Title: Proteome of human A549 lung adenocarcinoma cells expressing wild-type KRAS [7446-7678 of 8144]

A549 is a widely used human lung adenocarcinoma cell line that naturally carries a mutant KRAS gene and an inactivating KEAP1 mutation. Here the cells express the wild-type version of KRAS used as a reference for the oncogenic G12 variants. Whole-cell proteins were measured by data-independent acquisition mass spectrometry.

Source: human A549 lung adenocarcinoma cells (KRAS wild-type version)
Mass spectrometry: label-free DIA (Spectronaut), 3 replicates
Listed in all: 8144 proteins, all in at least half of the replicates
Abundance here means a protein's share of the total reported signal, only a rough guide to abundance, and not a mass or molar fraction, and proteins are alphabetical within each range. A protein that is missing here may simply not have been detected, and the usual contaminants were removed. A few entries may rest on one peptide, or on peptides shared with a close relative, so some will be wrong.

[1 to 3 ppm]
Peroxisomal succinyl-coenzyme A thioesterase (ACOT4) [Q8N9L9]
tRNA-specific adenosine deaminase 2 (ADAT2) [Q7Z6V5]
Probable inactive tRNA-specific adenosine deaminase-like protein 3 (ADAT3) [Q96EY9]
Transcription factor Gibbin (AHDC1) [Q5TGY3]
Adenylate kinase isoenzyme 5 (AK5) [Q9Y6K8]
A-kinase anchor protein 17A (AKAP17A) [Q02040]
Anaphase-promoting complex subunit 11 (ANAPC11) [Q9NYG5]
Serine/threonine-protein phosphatase 6 regulatory ankyrin repeat subunit B (ANKRD44) [Q8N8A2]
Ankyrin repeat and SAM domain-containing protein 6 (ANKS6) [Q68DC2]
Aminopeptidase N (ANPEP) [P15144]
Rho GTPase-activating protein 32 (ARHGAP32) [A7KAX9]
Rho GTPase-activating protein 45 (ARHGAP45) [Q92619]
Cyclic AMP-dependent transcription factor ATF-6 alpha (ATF6) [P18850]
Copper transport protein ATOX1 (ATOX1) [O00244]
Phospholipid-transporting ATPase IF (ATP11B) [Q9Y2G3]
Sodium/potassium-transporting ATPase subunit alpha-3 (ATP1A3) [P13637]
BAG family molecular chaperone regulator 4 (BAG4) [O95429]
BLOC-1-related complex subunit 8 (BORCS8) [Q96FH0]
BTB/POZ domain-containing protein 1 (BTBD1) [Q9H0C5]
Uncharacterized protein C19orf47 (C19orf47) [Q8N9M1]
C2 domain-containing protein 2 (C2CD2) [Q9Y426]
Bombesin receptor-activated protein C6orf89 (C6orf89) [Q6UWU4]
Carbonic anhydrase 9 (CA9) [Q16790]
Coiled-coil domain-containing protein 85C (CCDC85C) [A6NKD9]
CCN family member 1 (CCN1) [O00622]
CDC42 small effector protein 1 (CDC42SE1) [Q9NRR8]
CDAN1-interacting nuclease 1 (CDIN1) [Q9Y2V0]
Centrosomal protein of 78 kDa (CEP78) [Q5JTW2]
Cell growth regulator with RING finger domain protein 1 (CGRRF1) [Q99675]
Chromodomain-helicase-DNA-binding protein 1 (CHD1) [O14646]
Chromosome transmission fidelity protein 8 homolog (CHTF8) [P0CG13]
Corepressor interacting with RBPJ 1 (CIR1) [Q86X95]
Cyclin-dependent kinases regulatory subunit 2 (CKS2) [P33552]
Cytochrome c oxidase assembly factor 6 homolog (COA6) [Q5JTJ3]
Cordon-bleu protein-like 1 (COBLL1) [Q53SF7]
Alpha-crystallin B chain (CRYAB) [P02511]
Di-N-acetylchitobiase (CTBS) [Q01459]
CTD small phosphatase-like protein 2 (CTDSPL2) [Q05D32]
Alpha-catulin (CTNNAL1) [Q9UBT7]
Cytochrome P450 4F12 (CYP4F12) [Q9HCS2]
Neuronal migration protein doublecortin (DCX) [O43602]
DET1- and DDB1-associated protein 1 (DDA1) [Q9BW61]
Putative ATP-dependent DNA helicase DDX11-like protein 8 (DDX11L8) [A8MPP1]
DENN domain-containing protein 1A (DENND1A) [Q8TEH3]
Protein DENND6A (DENND6A) [Q8IWF6]
Disco-interacting protein 2 homolog C (DIP2C) [Q9Y2E4]
Dynein axonemal heavy chain 5 (DNAH5) [Q8TE73]
Dedicator of cytokinesis protein 2 (DOCK2) [Q92608]
Diphthine methyltransferase (DPH7) [Q9BTV6]
Probable E3 ubiquitin-protein ligase DTX3 (DTX3) [Q8N9I9]
Dual specificity tyrosine-phosphorylation-regulated kinase 1B (DYRK1B) [Q9Y463]
EP300-interacting inhibitor of differentiation 2 (EID2) [Q8N6I1]
Eukaryotic translation initiation factor 2-alpha kinase 1 (EIF2AK1) [Q9BQI3]
Structure-specific endonuclease subunit EME1 (EME1) [Q96AY2]
Nucleoside diphosphate phosphatase ENTPD5 (ENTPD5) [O75356]
DNA excision repair protein ERCC-8 (ERCC8) [Q13216]
Splicing factor ESS-2 homolog (ESS2) [Q96DF8]
Proteinase-activated receptor 1 (F2R) [P25116]
Fatty acid desaturase 3 (FADS3) [Q9Y5Q0]
Protein FAM107B (FAM107B) [Q9H098]
Protein FAM199X (FAM199X) [Q6PEV8]
Protein FAM210B, mitochondrial (FAM210B) [Q96KR6]
Fanconi anemia group F protein (FANCF) [Q9NPI8]
E3 ubiquitin-protein ligase FANCL (FANCL) [Q9NW38]
F-box only protein 5 (FBXO5) [Q9UKT4]
Forkhead box protein P4 (FOXP4) [Q8IVH2]
GDP-fucose protein O-fucosyltransferase 4 (FUT11) [Q495W5]
GRB2-associated-binding protein 1 (GAB1) [Q13480]
Golgi-associated RAB2 interactor protein 5B (GARIN5B) [Q8N5Q1]
Flap endonuclease GEN homolog 1 (GEN1) [Q17RS7]
Gamma-glutamylaminecyclotransferase (GGACT) [Q9BVM4]
Gap junction gamma-1 protein (GJC1) [P36383]
Glucocorticoid-induced transcript 1 protein (GLCCI1) [Q86VQ1]
Geminin (GMNN) [O75496]
Guanine nucleotide-binding protein subunit beta-5 (GNB5) [O14775]
Growth factor receptor-bound protein 7 (GRB7) [Q14451]
Transcription factor IIIA (GTF3A) [Q92664]
GDNF-inducible zinc finger protein 1 (GZF1) [Q9H116]
Very-long-chain (3R)-3-hydroxyacyl-CoA dehydratase 1 (HACD1) [B0YJ81]
Hexosaminidase D (HEXD) [Q8WVB3]
HLA class I histocompatibility antigen, alpha chain E (HLA-E) [P13747]
Hepatocyte nuclear factor 1-beta (HNF1B) [P35680]
Homer protein homolog 1 (HOMER1) [Q86YM7]
Interferon-induced transmembrane protein 3 (IFITM3) [Q01628]
Intraflagellar transport protein 20 homolog (IFT20) [Q8IY31]
Protein ILRUN (ILRUN) [Q9H6K1]
Alpha-internexin (INA) [Q16352]
Inhibitor of growth protein 2 (ING2) [Q9H160]
INO80 complex subunit B (INO80B) [Q9C086]
Insulin receptor substrate 2 (IRS2) [Q9Y4H2]
Iron-sulfur cluster assembly 2 homolog, mitochondrial (ISCA2) [Q86U28]
Interferon-stimulated gene 20 kDa protein (ISG20) [Q96AZ6]
Junction-mediating and -regulatory protein (JMY) [Q8N9B5]
Histone acetyltransferase KAT5 (KAT5) [Q92993]
Katanin-interacting protein (KATNIP) [O60303]
Intermediate conductance calcium-activated potassium channel protein 4 (KCNN4) [O15554]
Putative monooxygenase p33MONOX (KIAA1191) [Q96A73]
UPF0606 protein KIAA1549 (KIAA1549) [Q9HCM3]
Kelch domain-containing protein 10 (KLHDC10) [Q6PID8]
Kelch-like protein 25 (KLHL25) [Q9H0H3]
Lethal(3)malignant brain tumor-like protein 2 (L3MBTL2) [Q969R5]
Purine nucleoside phosphorylase LACC1 (LACC1) [Q8IV20]
Ragulator complex protein LAMTOR3 (LAMTOR3) [Q9UHA4]
Lipolysis-stimulated lipoprotein receptor (LSR) [Q86X29]
LYR motif-containing protein 2 (LYRM2) [Q9NU23]
Alpha-mannosidase 2x (MAN2A2) [P49641]
Microtubule-associated protein 1 light chain 3 alpha (MAP1LC3A) [Q9H492]
Dual specificity mitogen-activated protein kinase kinase 5 (MAP2K5) [Q13163]
Mitogen-activated protein kinase kinase kinase 21 (MAP3K21) [Q5TCX8]
Mitogen-activated protein kinase kinase kinase 6 (MAP3K6) [O95382]
MARVEL domain-containing protein 2 (MARVELD2) [Q8N4S9]
Muscleblind-like protein 2 (MBNL2) [Q5VZF2]
Multiple coagulation factor deficiency protein 2 (MCFD2) [Q8NI22]
DNA helicase MCM8 (MCM8) [Q9UJA3]
MyoD family inhibitor domain-containing protein (MDFIC) [Q9P1T7]
Mediator of RNA polymerase II transcription subunit 11 (MED11) [Q9P086]
Meiosis-specific coiled-coil domain-containing protein MEIOC (MEIOC) [A2RUB1]
Homeobox protein Meis1 (MEIS1) [O00470]
Microfibrillar-associated protein 3-like (MFAP3L) [O75121]
Malignant fibrous histiocytoma-amplified sequence 1 (MFHAS1) [Q9Y4C4]
MAX gene-associated protein (MGA) [Q8IWI9]
E3 ubiquitin-protein ligase MIB1 (MIB1) [Q86YT6]
Vacuolar fusion protein MON1 homolog A (MON1A) [Q86VX9]
MORC family CW-type zinc finger protein 4 (MORC4) [Q8TE76]
Myb/SANT-like DNA-binding domain-containing protein 2 (MSANTD2) [Q6P1R3]
MSL complex subunit 3 (MSL3) [Q8N5Y2]
S-methyl-5'-thioadenosine phosphorylase (MTAP) [Q13126]
Methylenetetrahydrofolate reductase (NADPH) (MTHFR) [P42898]
Cytoplasmic protein NCK2 (NCK2) [O43639]
Nuclear factor of activated T-cells, cytoplasmic 3 (NFATC3) [Q12968]
Nuclear factor related to kappa-B-binding protein (NFRKB) [Q6P4R8]
Actin remodeling regulator NHS (NHS) [Q6T4R5]
NF-kappa-B inhibitor-interacting Ras-like protein 1 (NKIRAS1) [Q9NYS0]
NF-kappa-B inhibitor-interacting Ras-like protein 2 (NKIRAS2) [Q9NYR9]
Protein N-terminal asparagine amidohydrolase (NTAN1) [Q96AB6]
2-oxoglutarate and iron-dependent oxygenase domain-containing protein 2 (OGFOD2) [Q6N063]
Olfactory receptor 1E3 (OR1E3) [Q8WZA6]
Oxysterol-binding protein-related protein 6 (OSBPL6) [Q9BZF3]
Paralemmin-3 (PALM3) [A6NDB9]
Membrane progestin receptor gamma (PAQR5) [Q9NXK6]
Pre-B-cell leukemia transcription factor 1 (PBX1) [P40424]
Polycomb group RING finger protein 3 (PCGF3) [Q3KNV8]
High affinity cAMP-specific and IBMX-insensitive 3',5'-cyclic phosphodiesterase 8A (PDE8A) [O60658]
PHD finger protein 10 (PHF10) [Q8WUB8]
PI-PLC X domain-containing protein 1 (PLCXD1) [Q9NUJ7]
Pleckstrin homology domain-containing family A member 3 (PLEKHA3) [Q9HB20]
DNA polymerase kappa (POLK) [Q9UBT6]
DNA-directed RNA polymerase II subunit RPB9 (POLR2I) [P36954]
Apoptosis-stimulating of p53 protein 1 (PPP1R13B) [Q96KQ4]
Serine/threonine-protein phosphatase 2A regulatory subunit B'' subunit gamma (PPP2R3C) [Q969Q6]
Protein kinase C epsilon type (PRKCE) [Q02156]
Serine/threonine-protein kinase D3 (PRKD3) [O94806]
Tyrosine-protein phosphatase non-receptor type 13 (PTPN13) [Q12923]
Securin (PTTG1) [O95997]
tRNA pseudouridine synthase-like 1 (PUSL1) [Q8N0Z8]
PX domain-containing protein 1 (PXDC1) [Q5TGL8]
Peroxidasin homolog (PXDN) [Q92626]
Nicotinate-nucleotide pyrophosphorylase [carboxylating] (QPRT) [Q15274]
Ras-related protein Rab-40C (RAB40C) [Q96S21]
Ran-binding protein 17 (RANBP17) [Q9H2T7]
Ras GTPase-activating protein 2 (RASA2) [Q15283]
Retinoblastoma-like protein 2 (RBL2) [Q08999]
RE1-silencing transcription factor (REST) [Q13127]
Beta-1,3-N-acetylglucosaminyltransferase radical fringe (RFNG) [Q9Y644]
DNA-binding protein RFXANK (RFXANK) [O14593]
RING-box protein 2 (RNF7) [Q9UBF6]
Protein S100-A8 (S100A8) [P05109]
SAM and SH3 domain-containing protein 1 (SASH1) [O94885]
Protein SCAI (SCAI) [Q8N9R8]
Stromal cell-derived factor 2 (SDF2) [Q99470]
Selenocysteine insertion sequence-binding protein 2 (SECISBP2) [Q96T21]
Selenocysteine insertion sequence-binding protein 2-like (SECISBP2L) [Q93073]
Protein sel-1 homolog 3 (SEL1L3) [Q68CR1]
Sentrin-specific protease 2 (SENP2) [Q9HC62]
N-lysine methyltransferase SETD6 (SETD6) [Q8TBK2]
Phosphatidylcholine:ceramide cholinephosphotransferase 2 (SGMS2) [Q8NHU3]
SH2 domain-containing protein 5 (SH2D5) [Q6ZV89]
Shiftless antiviral inhibitor of ribosomal frameshifting protein (SHFL) [Q9NUL5]
Proton myo-inositol cotransporter (SLC2A13) [Q96QE2]
Solute carrier family 2, facilitated glucose transporter member 6 (SLC2A6) [Q9UGQ3]
Proton-coupled amino acid transporter 1 (SLC36A1) [Q7Z2H8]
Zinc transporter ZIP3 (SLC39A3) [Q9BRY0]
Zinc transporter ZIP6 (SLC39A6) [Q13433]
Choline transporter-like protein 2 (SLC44A2) [Q8IWA5]
Sodium/hydrogen exchanger 1 (SLC9A1) [P19634]
Solute carrier organic anion transporter family member 3A1 (SLCO3A1) [Q9UIG8]
Small integral membrane protein 19 (SMIM19) [Q96E16]
snRNA-activating protein complex subunit 1 (SNAPC1) [Q16533]
Transcription factor Sp3 (SP3) [Q02447]
3-oxo-5-alpha-steroid 4-dehydrogenase 1 (SRD5A1) [P18405]
Lactosylceramide alpha-2,3-sialyltransferase (ST3GAL5) [Q9UNP4]
StAR-related lipid transfer protein 4 (STARD4) [Q96DR4]
STE20-related kinase adapter protein alpha (STRADA) [Q7RTN6]
Transcriptional adapter 2-beta (TADA2B) [Q86TJ2]
Transcription initiation factor TFIID subunit 5 (TAF5) [Q15542]
Protein TASOR (TASOR) [Q9UK61]
Threonine aspartase 1 (TASP1) [Q9H6P5]
TBC1 domain family member 1 (TBC1D1) [Q86TI0]
TBC1 domain family member 12 (TBC1D12) [O60347]
Transcription factor 20 (TCF20) [Q9UGU0]
Transcriptional enhancer factor TEF-1 (TEAD1) [P28347]
Tyrosine-protein kinase Tec (TEC) [P42680]
Telomeric repeat-binding factor 1 (TERF1) [P54274]
Tissue factor pathway inhibitor (TFPI) [P10646]
Transmembrane protein 161B (TMEM161B) [Q8NDZ6]
Protein O-mannosyl-transferase TMEM260 (TMEM260) [Q9NX78]
Two pore channel protein 2 (TPCN2) [Q8NHX9]
TRAF3-interacting protein 1 (TRAF3IP1) [Q8TDR0]
Three-prime repair exonuclease 1 (TREX1) [Q9NSU2]
E3 ubiquitin-protein ligase TRIM34 (TRIM34) [Q9BYJ4]
Tetratricopeptide repeat protein 12 (TTC12) [Q9H892]
Tetratricopeptide repeat protein 33 (TTC33) [Q6PID6]
Thioredoxin, mitochondrial (TXN2) [Q99757]
Ubiquitin carboxyl-terminal hydrolase 38 (USP38) [Q8NB14]
Vesicle-associated membrane protein 4 (VAMP4) [O75379]
Vascular endothelial zinc finger 1 (VEZF1) [Q14119]
WW domain binding protein VOPP1 (VOPP1) [Q96AW1]
Serine/threonine-protein kinase VRK3 (VRK3) [Q8IV63]
Wee1-like protein kinase (WEE1) [P30291]
Protein Wnt-7b (WNT7B) [P56706]
XK-related protein 8 (XKR8) [Q9H6D3]
Ubiquitin thioesterase OTU1 (YOD1) [Q5VVQ6]
Palmitoyltransferase ZDHHC21 (ZDHHC21) [Q8IVQ6]
Zinc finger protein with KRAB and SCAN domains 1 (ZKSCAN1) [P17029]
Zinc finger protein 121 (ZNF121) [P58317]
Zinc finger protein 280C (ZNF280C) [Q8ND82]
Zinc finger protein 316 (ZNF316) [A6NFI3]
Zinc finger protein 462 (ZNF462) [Q96JM2]
Zinc finger protein 48 (ZNF48) [Q96MX3]
Zinc finger protein 507 (ZNF507) [Q8TCN5]
Zinc finger protein 654 (ZNF654) [Q8IZM8]
Zinc finger protein 800 (ZNF800) [Q2TB10]
DNA annealing helicase and endonuclease ZRANB3 (ZRANB3) [Q5FWF4]